Title: WD repeat domain 36 (WDR36) in Gallus gallus

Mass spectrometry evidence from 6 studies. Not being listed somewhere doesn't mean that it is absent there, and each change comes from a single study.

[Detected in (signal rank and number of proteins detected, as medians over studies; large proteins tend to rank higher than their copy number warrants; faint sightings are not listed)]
* DT40 cells — rank 1300 of 5100 (2 studies, 1000 to 1600)
* midbrain — rank 1400 of 5800 (1 study)
* bursa of Fabricius (Gallus gallus with Reticuloendotheliosis virus) — rank 1800 of 5600 (1 study)

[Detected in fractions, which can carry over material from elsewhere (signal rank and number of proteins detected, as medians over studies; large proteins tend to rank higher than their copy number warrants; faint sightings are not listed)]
* cultured cells, chromosome scaffold — rank 13 of 300 (1 study)
* DT40 cells, chromatin — rank 720 of 4200 (1 study)

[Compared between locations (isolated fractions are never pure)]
* Gallus gallus embryo cells | migrasomes (collagen) vs cell body | 1.7× lower (n=3)